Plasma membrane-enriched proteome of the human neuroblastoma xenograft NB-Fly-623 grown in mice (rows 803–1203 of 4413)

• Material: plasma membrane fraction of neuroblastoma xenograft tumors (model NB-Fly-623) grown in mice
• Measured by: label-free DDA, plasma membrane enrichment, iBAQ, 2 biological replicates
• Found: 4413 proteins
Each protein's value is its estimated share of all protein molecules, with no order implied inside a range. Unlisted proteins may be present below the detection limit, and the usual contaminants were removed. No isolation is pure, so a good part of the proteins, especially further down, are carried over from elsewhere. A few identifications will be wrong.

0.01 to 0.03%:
Gene	Accession	Description
ABHD17B	Q5VST6	Alpha/beta hydrolase domain-containing protein 17B
ABRACL	Q9P1F3	Costars family protein ABRACL
ADAM10	O14672	Disintegrin and metalloproteinase domain-containing protein 10
AGPAT4	Q9NRZ5	1-acyl-sn-glycerol-3-phosphate acyltransferase delta
AIMP1	Q12904	Aminoacyl tRNA synthase complex-interacting multifunctional protein 1
AIMP2	Q13155	Aminoacyl tRNA synthase complex-interacting multifunctional protein 2
AIP	O00170	AH receptor-interacting protein
AK1	P00568	Adenylate kinase isoenzyme 1
ALDH3A2	P51648	Aldehyde dehydrogenase family 3 member A2
ALDOC	P09972	Fructose-bisphosphate aldolase C
ANK2	Q01484	Ankyrin-2
ANP32B	Q92688	Acidic leucine-rich nuclear phosphoprotein 32 family member B
ANXA7	P20073	Annexin A7
AP1G1	O43747	AP-1 complex subunit gamma-1
AP1M1	Q9BXS5	AP-1 complex subunit mu-1
AP2A2	O94973	AP-2 complex subunit alpha-2
AP2M1	Q96CW1	AP-2 complex subunit mu
AP2S1	P53680	AP-2 complex subunit sigma
APLP2	Q06481	Amyloid beta precursor like protein 2
ARL3	P36405	ADP-ribosylation factor-like protein 3
ARPC1A	Q92747	Actin-related protein 2/3 complex subunit 1A
ARPC1B	O15143	Actin-related protein 2/3 complex subunit 1B
ARPC5	O15511	Actin-related protein 2/3 complex subunit 5
ATAD1	Q8NBU5	Outer mitochondrial transmembrane helix translocase
ATOX1	O00244	Copper transport protein ATOX1
ATP2B4	P23634	Plasma membrane calcium-transporting ATPase 4
ATP2C1	P98194	Calcium-transporting ATPase type 2C member 1
ATXN10	Q9UBB4	Ataxin-10
B2M	P61769	Beta-2-microglobulin
B3GAT3	O94766	Galactosylgalactosylxylosylprotein 3-beta-glucuronosyltransferase 3
BCAT1	P54687	Branched-chain-amino-acid aminotransferase, cytosolic
BET1	O15155	BET1 homolog
BLVRA	P53004	Biliverdin reductase A
BORCS6	Q96GS4	BLOC-1-related complex subunit 6
BORCS7	Q96B45	BLOC-1-related complex subunit 7
BPNT2	Q9NX62	Golgi-resident adenosine 3',5'-bisphosphate 3'-phosphatase
BTF3	P20290	Transcription factor BTF3
CADM1	Q9BY67	Cell adhesion molecule 1
CADM3	Q8N126	Cell adhesion molecule 3
CANT1	Q8WVQ1	Soluble calcium-activated nucleotidase 1
CARHSP1	Q9Y2V2	Calcium-regulated heat-stable protein 1
CAV1	Q03135	Caveolin-1
CD99	P14209	CD99 antigen
CDK5	Q00535	Cyclin-dependent kinase 5
CDK5RAP3	Q96JB5	CDK5 regulatory subunit-associated protein 3
CDO1	Q16878	Cysteine dioxygenase type 1
CDS2	O95674	Phosphatidate cytidylyltransferase 2
CHCHD3	Q9NX63	MICOS complex subunit MIC19
CHORDC1	Q9UHD1	Cysteine and histidine-rich domain-containing protein 1
CHRM1	P11229	Muscarinic acetylcholine receptor M1
CIAPIN1	Q6FI81	Anamorsin
CLCN7	P51798	H(+)/Cl(-) exchange transporter 7
CLDN3	O15551	Claudin-3
CLINT1	Q14677	Clathrin interactor 1
CLPTM1L	Q96KA5	Lipid scramblase CLPTM1L
CNDP2	Q96KP4	Cytosolic non-specific dipeptidase
COPA	P53621	Coatomer subunit alpha
COPB1	P53618	Coatomer subunit beta
COPE	O14579	Coatomer subunit epsilon
CORO1A	P31146	Coronin-1A
CORO1C	Q9ULV4	Coronin-1C
CORO7	P57737	Coronin-7
COX4I1	P13073	Cytochrome c oxidase subunit 4 isoform 1, mitochondrial
CPE	P16870	Carboxypeptidase E
CRH	P06850	Corticoliberin
CSNK2A1/CSNK2A3	P68400	Casein kinase II subunit alpha
CSNK2B	P67870	Casein kinase II subunit beta
CST3	P01034	Cystatin-C
CTSB	P07858	Cathepsin B
CTSD	P07339	Cathepsin D
CTTN	Q14247	Src substrate cortactin
CUTA	O60888	Protein CutA
CXADR	P78310	Coxsackievirus and adenovirus receptor
CYC1	P08574	Cytochrome c1, heme protein, mitochondrial
CYP51A1	Q16850	Lanosterol 14-alpha demethylase
CYRIB	Q9NUQ9	CYFIP-related Rac1 interactor B
DCTN1	Q14203	Dynactin subunit 1
DCTPP1	Q9H773	dCTP pyrophosphatase 1
DDAH1	O94760	N(G),N(G)-dimethylarginine dimethylaminohydrolase 1
DDRGK1	Q96HY6	DDRGK domain-containing protein 1
DDX39A	O00148	ATP-dependent RNA helicase DDX39A
DDX5	P17844	Probable ATP-dependent RNA helicase DDX5
DEGS1	O15121	Sphingolipid delta(4)-desaturase DES1
DERL1	Q9BUN8	Derlin-1
DHCR7	Q9UBM7	7-dehydrocholesterol reductase
DIABLO	Q9NR28	Diablo IAP-binding mitochondrial protein
DNM1L	O00429	Dynamin-1-like protein
DNM2	P50570	Dynamin-2
DNMT1	P26358	DNA (cytosine-5)-methyltransferase 1
DUSP3	P51452	Dual specificity protein phosphatase 3
DYNLT1	P63172	Dynein light chain Tctex-type 1
EFNA5	P52803	Ephrin-A5
EIF2B1	Q14232	Translation initiation factor eIF2B subunit alpha
EIF2S1	P05198	Eukaryotic translation initiation factor 2 subunit 1
EIF2S3	P41091	Eukaryotic translation initiation factor 2 subunit 3
EIF3F	O00303	Eukaryotic translation initiation factor 3 subunit F
EIF4H	Q15056	Eukaryotic translation initiation factor 4H
EMC2	Q15006	ER membrane protein complex subunit 2
EMC7	Q9NPA0	Endoplasmic reticulum membrane protein complex subunit 7
EMC8	O43402	ER membrane protein complex subunit 8
ENTPD3	O75355	Ectonucleoside triphosphate diphosphohydrolase 3
EPB41L1	Q9H4G0	Band 4.1-like protein 1
ERH	P84090	Enhancer of rudimentary homolog
ETF1	P62495	Eukaryotic peptide chain release factor subunit 1
FADS1	O60427	Acyl-CoA (8-3)-desaturase
FADS2	O95864	Acyl-CoA 6-desaturase
FAIM2	Q9BWQ8	Protein lifeguard 2
FAM20B	O75063	Glycosaminoglycan xylosylkinase
FAM241B	Q96D05	Protein FAM241B
FBXL20	Q96IG2	F-box/LRR-repeat protein 20
FKBP2	P26885	Peptidyl-prolyl cis-trans isomerase FKBP2
FKBP3	Q00688	Peptidyl-prolyl cis-trans isomerase FKBP3
FLVCR1	Q9Y5Y0	Choline/ethanolamine transporter FLVCR1
GDPD1	Q8N9F7	Lysophospholipase D GDPD1
GGH	Q92820	Gamma-glutamyl hydrolase
GLRX3	O76003	Glutaredoxin-3
GNAZ	P19086	Guanine nucleotide-binding protein G(z) subunit alpha
GNPAT	O15228	Dihydroxyacetone phosphate acyltransferase
GOLT1B	Q9Y3E0	Vesicle transport protein GOT1B
GTF2I	P78347	General transcription factor II-I
H1-0	P07305	Histone H1.0
H3C1/H3-4/H3-5	P68431	Histone H3.1
HARS1	P12081	Histidine--tRNA ligase, cytoplasmic
HBD	P02042	Hemoglobin subunit delta
HINT3	Q9NQE9	Adenosine 5'-monophosphoramidase HINT3
HK1	P19367	Hexokinase-1
HLA-A	P04439	HLA class I histocompatibility antigen, A alpha chain
HMGB3	O15347	High mobility group protein B3
HNRNPA0	Q13151	Heterogeneous nuclear ribonucleoprotein A0
HNRNPC	P07910	Heterogeneous nuclear ribonucleoproteins C1/C2
HNRNPL	P14866	Heterogeneous nuclear ribonucleoprotein L
HSD17B10	Q99714	3-hydroxyacyl-CoA dehydrogenase type-2
HSD17B7	P56937	3-keto-steroid reductase/17-beta-hydroxysteroid dehydrogenase 7
HSP90AB4P	Q58FF6	Putative heat shock protein HSP 90-beta 4
HSPA13	P48723	Heat shock 70 kDa protein 13
HSPA9	P38646	Stress-70 protein, mitochondrial
HSPE1	P61604	10 kDa heat shock protein, mitochondrial
IARS1	P41252	Isoleucine--tRNA ligase, cytoplasmic
ICAM2	P13598	Intercellular adhesion molecule 2
ILK	Q13418	Scaffold protein ILK
INA	Q16352	Alpha-internexin
IPO7	O95373	Importin-7
IPO9	Q96P70	Importin-9
IST1	P53990	IST1 homolog
ITFG1	Q8TB96	T-cell immunomodulatory protein
JAM3	Q9BX67	Junctional adhesion molecule C
KARS1	Q15046	Lysine--tRNA ligase
LASP1	Q14847	LIM and SH3 domain protein 1
LEMD2	Q8NC56	LEM domain-containing protein 2
LEPROTL1	O95214	Leptin receptor overlapping transcript-like 1
LIMS1	P48059	LIM and senescent cell antigen-like-containing domain protein 1
LIN7A	O14910	Protein lin-7 homolog A
LIN7C	Q9NUP9	Protein lin-7 homolog C
LMBRD1	Q9NUN5	Lysosomal cobalamin transport escort protein LMBD1
LPCAT1	Q8NF37	Lysophosphatidylcholine acyltransferase 1
LRRC8A	Q8IWT6	Volume-regulated anion channel subunit LRRC8A
LSM2	Q9Y333	U6 snRNA-associated Sm-like protein LSm2
LSM3	P62310	U6 snRNA-associated Sm-like protein LSm3
LSS	P48449	Lanosterol synthase
LY6H	O94772	Lymphocyte antigen 6H
LYPLA2	O95372	Acyl-protein thioesterase 2
MAP1LC3A	Q9H492	Microtubule-associated protein 1 light chain 3 alpha
MARS1	P56192	Methionine--tRNA ligase, cytoplasmic
MAT2A	P31153	S-adenosylmethionine synthase isoform type-2
MCOLN1	Q9GZU1	Mucolipin-1
MELTF	P08582	Melanotransferrin
MICOS10	Q5TGZ0	MICOS complex subunit MIC10
MIF	P14174	Macrophage migration inhibitory factor
MMGT1	Q8N4V1	ER membrane protein complex subunit 5
MOGS	Q13724	Mannosyl-oligosaccharide glucosidase
MPZL1	O95297	Myelin protein zero-like protein 1
MTCL3	Q5TF21	Microtubule cross-linking factor 3
MYH9	P35579	Myosin-9
MYO1C	O00159	Unconventional myosin-Ic
NAPG	Q99747	Gamma-soluble NSF attachment protein
NCLN	Q969V3	BOS complex subunit NCLN
NDUFA13	Q9P0J0	NADH dehydrogenase [ubiquinone] 1 alpha subcomplex subunit 13
NDUFA4	O00483	Cytochrome c oxidase subunit NDUFA4
NDUFB10	O96000	NADH dehydrogenase [ubiquinone] 1 beta subcomplex subunit 10
NDUFS1	P28331	NADH-ubiquinone oxidoreductase 75 kDa subunit, mitochondrial
NDUFV1	P49821	NADH dehydrogenase [ubiquinone] flavoprotein 1, mitochondrial
NLGN4X	Q8N0W4	Neuroligin-4, X-linked
NPEPPS	P55786	Puromycin-sensitive aminopeptidase
NUCB1	Q02818	Nucleobindin-1
NUDC	Q9Y266	Nuclear migration protein nudC
OCIAD1	Q9NX40	OCIA domain-containing protein 1
OLA1	Q9NTK5	Obg-like ATPase 1
PABPC1	P11940	Polyadenylate-binding protein 1
PAK2	Q13177	Serine/threonine-protein kinase PAK 2
PANX1	Q96RD7	Pannexin-1
PARVA	Q9NVD7	Alpha-parvin
PCBD1	P61457	Pterin-4-alpha-carbinolamine dehydratase
PCMT1	P22061	Protein-L-isoaspartate(D-aspartate) O-methyltransferase
PCYOX1	Q9UHG3	Prenylcysteine oxidase 1
PCYOX1L	Q8NBM8	Prenylcysteine oxidase 1-like
PDAP1	Q13442	28 kDa heat- and acid-stable phosphoprotein
PDCD5	O14737	Programmed cell death protein 5
PEX11B	O96011	Peroxisomal membrane protein 11B
PFDN1	O60925	Prefoldin subunit 1
PFKL	P17858	ATP-dependent 6-phosphofructokinase, liver type
PFKM	P08237	ATP-dependent 6-phosphofructokinase, muscle type
PGAP4	Q9BRR3	GPI-N-acetylgalactosamine transferase PGAP4
PGLS	O95336	6-phosphogluconolactonase
PLXNA2	O75051	Plexin-A2
PMVK	Q15126	Phosphomevalonate kinase
PODXL2	Q9NZ53	Podocalyxin-like protein 2
POR	P16435	NADPH--cytochrome P450 reductase
PPM1G	O15355	Protein phosphatase 1G
PPP1R7	Q15435	Protein phosphatase 1 regulatory subunit 7
PPP3CA	Q08209	Protein phosphatase 3 catalytic subunit alpha
PPP3R1	P63098	Calcineurin subunit B type 1
PRDX3	P30048	Thioredoxin-dependent peroxide reductase, mitochondrial
PRKDC	P78527	DNA-dependent protein kinase catalytic subunit
PRKRA	O75569	Interferon-inducible double-stranded RNA-dependent protein kinase activator A
PRMT1	Q99873	Protein arginine N-methyltransferase 1
PRNP	P04156	Major prion protein
PRPF40A	O75400	Pre-mRNA-processing factor 40 homolog A
PSEN2	P49810	Presenilin-2
PSMA1	P25786	Proteasome subunit alpha type-1
PSMA4	P25789	Proteasome subunit alpha type-4
PSMC1	P62191	26S proteasome regulatory subunit 4
PSMC2	P35998	26S proteasome regulatory subunit 7
PSMC4	P43686	26S proteasome regulatory subunit 6B
PSMC5	P62195	26S proteasome regulatory subunit 8
PSMD1	Q99460	26S proteasome non-ATPase regulatory subunit 1
PSMD2	Q13200	26S proteasome non-ATPase regulatory subunit 2
PSMD3	O43242	26S proteasome non-ATPase regulatory subunit 3
PSMD6	Q15008	26S proteasome non-ATPase regulatory subunit 6
PSME1	Q06323	Proteasome activator complex subunit 1
PSMF1	Q92530	Proteasome inhibitor PI31 subunit
PTP4A2	Q12974	Protein tyrosine phosphatase type IVA 2
PYGB	P11216	Glycogen phosphorylase, brain form
RAB12	Q6IQ22	Ras-related protein Rab-12
RAB22A	Q9UL26	Ras-related protein Rab-22A
RAB39A	Q14964	Ras-related protein Rab-39A
RAB5A	P20339	Ras-related protein Rab-5A
RAE1	P78406	mRNA export factor RAE1
RAP2C	Q9Y3L5	Ras-related protein Rap-2c
RARS1	P54136	Arginine--tRNA ligase, cytoplasmic
RBBP4	Q09028	Histone-binding protein RBBP4
RBX1	P62877	E3 ubiquitin-protein ligase RBX1
RDH11	Q8TC12	Retinol dehydrogenase 11
RETREG2	Q8NC44	Reticulophagy regulator 2
RGMB	Q6NW40	Repulsive guidance molecule B
ROMO1	P60602	Reactive oxygen species modulator 1
RPA1	P27694	Replication protein A 70 kDa DNA-binding subunit
RPA3	P35244	Replication protein A 14 kDa subunit
RPL34	P49207	Large ribosomal subunit protein eL34
RPS10/RPS10P5	P46783	Small ribosomal subunit protein eS10
RPS16	P62249	Small ribosomal subunit protein uS9
RPS2	P15880	Small ribosomal subunit protein uS5
RPS26/RPS26P11	P62854	Small ribosomal subunit protein eS26
RPS5	P46782	Small ribosomal subunit protein uS7
RPS7	P62081	Small ribosomal subunit protein eS7
RTL1	A6NKG5	Retrotransposon-like protein 1
RUSF1	Q96GQ5	RUS family member 1
RUVBL2	Q9Y230	RuvB-like 2
SAR1A	Q9NR31	Small COPII coat GTPase SAR1A
SARM1	Q6SZW1	NAD(+) hydrolase SARM1
SCAMP5	Q8TAC9	Secretory carrier-associated membrane protein 5
SCCPDH	Q8NBX0	Saccharopine dehydrogenase-like oxidoreductase
SCN3B	Q9NY72	Sodium channel regulatory subunit beta-3
SCRN1	Q12765	Secernin-1
SDHA	P31040	Succinate dehydrogenase [ubiquinone] flavoprotein subunit, mitochondrial
SEC11A	P67812	Signal peptidase complex catalytic subunit SEC11A
SEZ6L2	Q6UXD5	Seizure 6-like protein 2
SFT2D3	Q587I9	Vesicle transport protein SFT2C
SFXN3	Q9BWM7	Sideroflexin-3
SGPL1	O95470	Sphingosine-1-phosphate lyase 1
SLC1A4	P43007	Neutral amino acid transporter A
SLC25A11	Q02978	Mitochondrial 2-oxoglutarate/malate carrier protein
SLC25A13	Q9UJS0	Electrogenic aspartate/glutamate antiporter SLC25A13, mitochondrial
SLC30A1	Q9Y6M5	Proton-coupled zinc antiporter SLC30A1
SLC35B2	Q8TB61	Adenosine 3'-phospho 5'-phosphosulfate transporter 1
SLC39A10	Q9ULF5	Zinc transporter ZIP10
SLC39A6	Q13433	Zinc transporter ZIP6
SLC5A6	Q9Y289	Sodium-dependent multivitamin transporter
SLC7A14	Q8TBB6	Solute carrier family 7 member 14
SLC9A6	Q92581	Sodium/hydrogen exchanger 6
SMS	P52788	Spermine synthase
SNAPIN	O95295	SNARE-associated protein Snapin
SPRYD7	Q5W111	SPRY domain-containing protein 7
SPTLC1	O15269	Serine palmitoyltransferase 1
SSB	P05455	Lupus La protein
STARD3	Q14849	StAR-related lipid transfer protein 3
STEAP3	Q658P3	Metalloreductase STEAP3
STRAP	Q9Y3F4	Serine-threonine kinase receptor-associated protein
STX16	O14662	Syntaxin-16
STX8	Q9UNK0	Syntaxin-8
SUGT1	Q9Y2Z0	Protein SGT1 homolog
SUMO1	P63165	Small ubiquitin-related modifier 1
SYNGR2	O43760	Synaptogyrin-2
SYNJ2BP	P57105	Synaptojanin-2-binding protein
TAGLN3	Q9UI15	Transgelin-3
TARS1	P26639	Threonine--tRNA ligase 1, cytoplasmic
TBCB	Q99426	Tubulin-folding cofactor B
TENM3	Q9P273	Teneurin-3
TFG	Q92734	Protein TFG
TGOLN2	O43493	Trans-Golgi network integral membrane protein 2
TH	P07101	Tyrosine 3-monooxygenase
THEM6	Q8WUY1	Protein THEM6
TIMM8A	O60220	Mitochondrial import inner membrane translocase subunit Tim8 A
TLN1	Q9Y490	Talin-1
TMCO1	Q9UM00	Calcium load-activated calcium channel
TMEM109	Q9BVC6	Voltage-gated monoatomic cation channel TMEM109
TMEM192	Q8IY95	Transmembrane protein 192
TMEM222	Q9H0R3	Transmembrane protein 222
TMEM258	P61165	Dolichyl-diphosphooligosaccharide--protein glycosyltransferase subunit TMEM258
TMEM30A	Q9NV96	Cell cycle control protein 50A
TMEM35A	Q53FP2	Novel acetylcholine receptor chaperone
TMPO	P42166	Lamina-associated polypeptide 2, isoform alpha
TMSB15B/TMSB15A	P0CG35	Thymosin beta-15B
TMUB1	Q9BVT8	Transmembrane and ubiquitin-like domain-containing protein 1
TMUB2	Q71RG4	Transmembrane and ubiquitin-like domain-containing protein 2
TMX3	Q96JJ7	Protein disulfide-isomerase TMX3
TMX4	Q9H1E5	Thioredoxin-related transmembrane protein 4
TOR1AIP1	Q5JTV8	Torsin-1A-interacting protein 1
TPD52	P55327	Tumor protein D52
TPI1	P60174	Triosephosphate isomerase
TPPP3	Q9BW30	Tubulin polymerization-promoting protein family member 3
TRIM28	Q13263	Transcription intermediary factor 1-beta
TSG101	Q99816	Tumor susceptibility gene 101 protein
TSPAN9	O75954	Tetraspanin-9
TUBB2A	Q13885	Tubulin beta-2A chain
TUBB4A	P04350	Tubulin beta-4A chain
TXNDC12	O95881	Thioredoxin domain-containing protein 12
TXNDC17	Q9BRA2	Thioredoxin domain-containing protein 17
UBA2	Q9UBT2	SUMO-activating enzyme subunit 2
UBE2G2	P60604	Ubiquitin-conjugating enzyme E2 G2
UBE2L3/UBE2L5	P68036	Ubiquitin-conjugating enzyme E2 L3
UGP2	Q16851	UTP--glucose-1-phosphate uridylyltransferase
UMPS	P11172	Uridine 5'-monophosphate synthase
UQCRQ	O14949	Cytochrome b-c1 complex subunit 8
VBP1	P61758	Prefoldin subunit 3
VIM	P08670	Vimentin
VPS26A	O75436	Vacuolar protein sorting-associated protein 26A
VPS26B	Q4G0F5	Vacuolar protein sorting-associated protein 26B
VPS45	Q9NRW7	Vacuolar protein sorting-associated protein 45
XRCC5	P13010	X-ray repair cross-complementing protein 5
YIF1B	Q5BJH7	Protein YIF1B
ZMPSTE24	O75844	CAAX prenyl protease 1 homolog

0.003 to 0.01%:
Gene	Accession	Name
ADD2	P35612	Beta-adducin
ALG2	Q9H553	Alpha-1,3/1,6-mannosyltransferase ALG2
ATL1	Q8WXF7	Atlastin-1
ATP2B3	Q16720	Plasma membrane calcium-transporting ATPase 3
ATP9A	O75110	Probable phospholipid-transporting ATPase IIA
BAG6	P46379	Large proline-rich protein BAG6
BRI3BP	Q8WY22	BRI3-binding protein
BROX	Q5VW32	BRO1 domain-containing protein BROX
CNNM3	Q8NE01	Metal transporter CNNM3
CNRIP1	Q96F85	CB1 cannabinoid receptor-interacting protein 1
COPB2	P35606	Coatomer subunit beta'
CUL3	Q13618	Cullin-3
DDX3X	O00571	ATP-dependent RNA helicase DDX3X
DHX9	Q08211	ATP-dependent RNA helicase A
DNAJA2	O60884	DnaJ homolog subfamily A member 2
DOLPP1	Q86YN1	Dolichyldiphosphatase 1
EIF3K	Q9UBQ5	Eukaryotic translation initiation factor 3 subunit K
FAM171A2	A8MVW0	Protein FAM171A2
FARSA	Q9Y285	Phenylalanine--tRNA ligase alpha subunit
FARSB	Q9NSD9	Phenylalanine--tRNA ligase beta subunit
FGG	P02679	Fibrinogen gamma chain
FIBP	O43427	Acidic fibroblast growth factor intracellular-binding protein
FKBP10	Q96AY3	Peptidyl-prolyl cis-trans isomerase FKBP10
GLOD4	Q9HC38	Glyoxalase domain-containing protein 4
GPI	P06744	Glucose-6-phosphate isomerase
HACD2	Q6Y1H2	Very-long-chain (3R)-3-hydroxyacyl-CoA dehydratase 2
IDH1	O75874	Isocitrate dehydrogenase [NADP] cytoplasmic
IGSF8	Q969P0	Immunoglobulin superfamily member 8
KPNA2	P52292	Importin subunit alpha-1
LARS1	Q9P2J5	Leucine--tRNA ligase, cytoplasmic
MAP2K2	P36507	Dual specificity mitogen-activated protein kinase kinase 2
MAP6	Q96JE9	Microtubule-associated protein 6
MAPT	P10636	Microtubule-associated protein tau
ODR4	Q5SWX8	Protein odr-4 homolog
ORMDL1	Q9P0S3	ORM1-like protein 1
PDCD6IP	Q8WUM4	Programmed cell death 6-interacting protein
PIGU	Q9H490	GPI-anchor transamidase component PIGU
PLXNA1	Q9UIW2	Plexin-A1
PPIL1	Q9Y3C6	Peptidyl-prolyl cis-trans isomerase-like 1
PPP2R2A	P63151	Serine/threonine-protein phosphatase 2A 55 kDa regulatory subunit B alpha isoform
PSMB6	P28072	Proteasome subunit beta type-6
PSMC6	P62333	26S proteasome regulatory subunit 10B
PTGFRN	Q9P2B2	Prostaglandin F2 receptor negative regulator
RAB8B	Q92930	Ras-related protein Rab-8B
RHBDD2	Q6NTF9	Rhomboid domain-containing protein 2
RPL37A	P61513	Large ribosomal subunit protein eL43
RPLP1	P05386	Large ribosomal subunit protein P1
RSPRY1	Q96DX4	RING finger and SPRY domain-containing protein 1
S100A13	Q99584	Protein S100-A13
SLC12A2	P55011	Solute carrier family 12 member 2
SNRPD1	P62314	Small nuclear ribonucleoprotein Sm D1
SNX4	O95219	Sorting nexin-4
TALDO1	P37837	Transaldolase
TIPRL	O75663	TIP41-like protein
TMEM208	Q9BTX3	Transmembrane protein 208
TMEM9	Q9P0T7	Proton-transporting V-type ATPase complex assembly regulator TMEM9
TSPYL5	Q86VY4	Testis-specific Y-encoded-like protein 5
VTI1B	Q9UEU0	Vesicle transport through interaction with t-SNAREs homolog 1B
XPNPEP1	Q9NQW7	Xaa-Pro aminopeptidase 1
XPO5	Q9HAV4	Exportin-5